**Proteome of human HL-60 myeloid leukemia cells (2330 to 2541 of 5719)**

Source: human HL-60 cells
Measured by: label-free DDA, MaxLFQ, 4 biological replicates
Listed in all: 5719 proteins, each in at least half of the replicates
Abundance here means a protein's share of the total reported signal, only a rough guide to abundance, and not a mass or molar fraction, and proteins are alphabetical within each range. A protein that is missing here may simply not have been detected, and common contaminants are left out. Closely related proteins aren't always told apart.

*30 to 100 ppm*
gene	protein
ACO1	Cytoplasmic aconitate hydratase
ACOT13	Acyl-coenzyme A thioesterase 13
ADI1	Acireductone dioxygenase
AGA	N(4)-(beta-N-acetylglucosaminyl)-L-asparaginase
AGPAT3	1-acyl-sn-glycerol-3-phosphate acyltransferase gamma
ALDH4A1	Delta-1-pyrroline-5-carboxylate dehydrogenase, mitochondrial
AMPD2	AMP deaminase 2
ANAPC1	Anaphase-promoting complex subunit 1
ARGLU1	Arginine and glutamate-rich protein 1
ARL1	ADP-ribosylation factor-like protein 1
ATM	Serine-protein kinase ATM
ATOX1	Copper transport protein ATOX1
ATP6V1G1	V-type proton ATPase subunit G 1
BCAP29	B-cell receptor-associated protein 29
BCS1L	Mitochondrial chaperone BCS1
BLVRB	Flavin reductase (NADPH)
BOD1L1	Biorientation of chromosomes in cell division protein 1-like 1
BPTF	Nucleosome-remodeling factor subunit BPTF
BRCC3	Lys-63-specific deubiquitinase BRCC36
CDK4	Cyclin-dependent kinase 4
CDKN2AIP	CDKN2A-interacting protein
CDV3	Protein CDV3 homolog
CHLSN	Protein cholesin
CHP1	Calcineurin B homologous protein 1
CIRBP	Cold-inducible RNA-binding protein
COA7	Cytochrome c oxidase assembly factor 7
COG5	Conserved oligomeric Golgi complex subunit 5
COMMD9	COMM domain-containing protein 9
COPS5	COP9 signalosome complex subunit 5
COPZ1	Coatomer subunit zeta-1
COQ5	2-methoxy-6-polyprenyl-1,4-benzoquinol methylase, mitochondrial
CSTF1	Cleavage stimulation factor subunit 1
CSTF2T	Cleavage stimulation factor subunit 2 tau variant
CSTF3	Cleavage stimulation factor subunit 3
CTCF	Transcriptional repressor CTCF
CUTC	Copper homeostasis protein cutC homolog
CXXC1	CXXC-type zinc finger protein 1
CYFIP1	Cytoplasmic FMR1-interacting protein 1
DCAF13	DDB1- and CUL4-associated factor 13
DDAH1	N(G),N(G)-dimethylarginine dimethylaminohydrolase 1
DDI2	Protein DDI1 homolog 2
DDX28	Probable ATP-dependent RNA helicase DDX28
DDX31	ATP-dependent DNA helicase DDX31
DENND3	DENN domain-containing protein 3
DIABLO	Diablo IAP-binding mitochondrial protein
DIS3L2	DIS3-like exonuclease 2
DNAJB12	DnaJ homolog subfamily B member 12
DNAJB6	DnaJ homolog subfamily B member 6
DNAJC5	DnaJ homolog subfamily C member 5
DOHH	Deoxyhypusine hydroxylase
DPAGT1	UDP-N-acetylglucosamine--dolichyl-phosphate N-acetylglucosaminephosphotransferase
DPM3	Dolichol-phosphate mannosyltransferase subunit 3
DR1	Protein Dr1
E9PSI1	Transmembrane 9 superfamily member
ECI2	Enoyl-CoA delta isomerase 2
EDEM3	ER degradation-enhancing alpha-mannosidase-like protein 3
EIF2B2	Translation initiation factor eIF2B subunit beta
ELF1	ETS-related transcription factor Elf-1
EMC2	ER membrane protein complex subunit 2
ENOPH1	Enolase-phosphatase E1
ENSA	Alpha-endosulfine
EPS15	Epidermal growth factor receptor substrate 15
ESF1	ESF1 homolog
EXOC1	Exocyst complex component 1
EXOSC3	Exosome complex component RRP40
F11R	Junctional adhesion molecule A
F5H0B0	
FADS1	Acyl-CoA (8-3)-desaturase
FAF1	FAS-associated factor 1
FDXR	NADPH:adrenodoxin oxidoreductase, mitochondrial
FHOD1	FH1/FH2 domain-containing protein 1
FLOT2	Flotillin-2
FNDC3B	Fibronectin type III domain-containing protein 3B
GALE	UDP-glucose 4-epimerase
GBA1	Lysosomal acid glucosylceramidase
GFUS	GDP-L-fucose synthase
GHDC	GH3 domain-containing protein
GLB1	Beta-galactosidase
GM2A	Ganglioside GM2 activator
GMPPB	Mannose-1-phosphate guanylyltransferase catalytic subunit beta
GPAA1	GPI-anchor transamidase component GPAA1
GSS	Glutathione synthetase
HDGFL2	Hepatoma-derived growth factor-related protein 2
HELLS	Lymphoid-specific helicase
HINT2	Adenosine 5'-monophosphoramidase HINT2
HPDL	4-hydroxyphenylpyruvate dioxygenase-like protein
IMPA1	Inositol monophosphatase 1
INF2	Inverted formin-2
IPO11	Importin-11
IPO8	Importin-8
KDELR1	ER lumen protein-retaining receptor 1
KDM3B	Lysine-specific demethylase 3B
KIF22	Kinesin-like protein KIF22
KIF23	Kinesin-like protein KIF23
KIF2A	Kinesin-like protein KIF2A
LCP2	Lymphocyte cytosolic protein 2
LEMD3	Inner nuclear membrane protein Man1
LPCAT3	Lysophospholipid acyltransferase 5
LRCH3	DISP complex protein LRCH3
LSM14A	Protein LSM14 homolog A
LSM6	U6 snRNA-associated Sm-like protein LSm6
LSM7	U6 snRNA-associated Sm-like protein LSm7
MAPKAPK3	MAP kinase-activated protein kinase 3
MBLAC2	Acyl-coenzyme A thioesterase MBLAC2
MCAT	Malonyl-CoA-acyl carrier protein transacylase, mitochondrial
MCU	Calcium uniporter protein, mitochondrial
MLC1	Membrane protein MLC1
MORC3	MORC family CW-type zinc finger protein 3
MPP1	55 kDa erythrocyte membrane protein
MRM1	rRNA methyltransferase 1, mitochondrial
MRPL40	Large ribosomal subunit protein mL40
MRPS10	Small ribosomal subunit protein uS10m
MRPS15	Small ribosomal subunit protein uS15m
MRPS17	Small ribosomal subunit protein uS17m
MYH14	Myosin-14
MYO9B	Unconventional myosin-IXb
MZB1	Marginal zone B- and B1-cell-specific protein
NAPG	Gamma-soluble NSF attachment protein
NCAPD3	Condensin-2 complex subunit D3
NDRG3	Protein NDRG3
NDUFB3	NADH dehydrogenase [ubiquinone] 1 beta subcomplex subunit 3
NDUFS5	NADH dehydrogenase [ubiquinone] iron-sulfur protein 5
NEK9	Serine/threonine-protein kinase Nek9
NENF	Neudesin
NHLRC2	NHL repeat-containing protein 2
NLE1	Notchless protein homolog 1
NOL10	Nucleolar protein 10
NSUN4	5-cytosine rRNA methyltransferase NSUN4
NUBP2	Cytosolic Fe-S cluster assembly factor NUBP2
NUDT19	Acyl-coenzyme A diphosphatase NUDT19
NVL	Nuclear valosin-containing protein-like
OCIAD2	OCIA domain-containing protein 2
ORC3	Origin recognition complex subunit 3
PALS2	Protein PALS2
PDCL3	Phosducin-like protein 3
PEPD	Xaa-Pro dipeptidase
PGP	Glycerol-3-phosphate phosphatase
PHIP	PH-interacting protein
PI4KA	Phosphatidylinositol 4-kinase alpha
PIK3AP1	Phosphoinositide 3-kinase adapter protein 1
PIK3CD	Phosphatidylinositol 4,5-bisphosphate 3-kinase catalytic subunit delta isoform
PITHD1	PITH domain-containing protein 1
PLA2G4A	Cytosolic phospholipase A2
POGZ	Pogo transposable element with ZNF domain
POLA1	DNA polymerase alpha catalytic subunit
POLR1G	DNA-directed RNA polymerase I subunit RPA34
PPIL1	Peptidyl-prolyl cis-trans isomerase-like 1
PPP4R3A	Serine/threonine-protein phosphatase 4 regulatory subunit 3A
PRKAA1	5'-AMP-activated protein kinase catalytic subunit alpha-1
PRKRA	Interferon-inducible double-stranded RNA-dependent protein kinase activator A
PRPF38A	Pre-mRNA-splicing factor 38A
PRRC2A	Protein PRRC2A
PSMG2	Proteasome assembly chaperone 2
PSPH	Phosphoserine phosphatase
PTPN2	Tyrosine-protein phosphatase non-receptor type 2
RAB11FIP1	Rab11 family-interacting protein 1
RAB32	Ras-related protein Rab-32
RAB44	Ras-related protein Rab-44
RABGGTA	Geranylgeranyl transferase type-2 subunit alpha
RASSF2	Ras association domain-containing protein 2
RBM12B	RNA-binding protein 12B
RBM17	Splicing factor 45
RER1	Protein RER1
RPIA	Ribose-5-phosphate isomerase
RPS27L	Ribosomal protein eS27-like
RTCA	RNA 3'-terminal phosphate cyclase
SBNO1	Protein strawberry notch homolog 1
SCAF4	SR-related and CTD-associated factor 4
SCAF8	SR-related and CTD-associated factor 8
SDCBP	Syntenin-1
SDF2	Stromal cell-derived factor 2
SDHC	Succinate dehydrogenase cytochrome b560 subunit, mitochondrial
SEC23A	Protein transport protein Sec23A
SLC35B2	Adenosine 3'-phospho 5'-phosphosulfate transporter 1
SMARCA2	SWI/SNF-related matrix-associated actin-dependent regulator of chromatin subfamily A member 2
SMARCB1	SWI/SNF-related matrix-associated actin-dependent regulator of chromatin subfamily B member 1
SNAP23	Synaptosomal-associated protein 23
SNTB1	Beta-1-syntrophin
SRGN	Serglycin
STRN	Striatin
SUGP2	SURP and G-patch domain-containing protein 2
SUZ12	Polycomb protein SUZ12
SYNE3	Nesprin-3
TACO1	Translational activator of cytochrome c oxidase 1
TAMM41	Phosphatidate cytidylyltransferase, mitochondrial
TBC1D5	TBC1 domain family member 5
TERF2IP	Telomeric repeat-binding factor 2-interacting protein 1
TMA7	Translation machinery-associated protein 7
TMED7/TICAM2	Transmembrane emp24 domain-containing protein 7
TMEM192	Transmembrane protein 192
TOR1B	Torsin-1B
TPX2	Targeting protein for Xklp2
TRIM33	E3 ubiquitin-protein ligase TRIM33
TRIM65	E3 ubiquitin-protein ligase TRIM65
TRIP12	E3 ubiquitin-protein ligase TRIP12
TRMT1L	tRNA (guanine(27)-N(2))-dimethyltransferase
TRMT5	tRNA (guanine(37)-N(1))-methyltransferase
TTC27	Tetratricopeptide repeat protein 27
TXLNG	Gamma-taxilin
UBE3C	Ubiquitin-protein ligase E3C
UBQLN4	Ubiquilin-4
UFC1	Ubiquitin-fold modifier-conjugating enzyme 1
USP48	Ubiquitin carboxyl-terminal hydrolase 48
VPS13A	Intermembrane lipid transfer protein VPS13A
VPS35L	VPS35 endosomal protein-sorting factor-like
VPS36	Vacuolar protein-sorting-associated protein 36
VTA1	Vacuolar protein sorting-associated protein VTA1 homolog
WARS2	Tryptophan--tRNA ligase, mitochondrial
WDR55	WD repeat-containing protein 55
YTHDC1	YTH domain-containing protein 1
ZC3H14	Zinc finger CCCH domain-containing protein 14
ZC3H7A	Zinc finger CCCH domain-containing protein 7A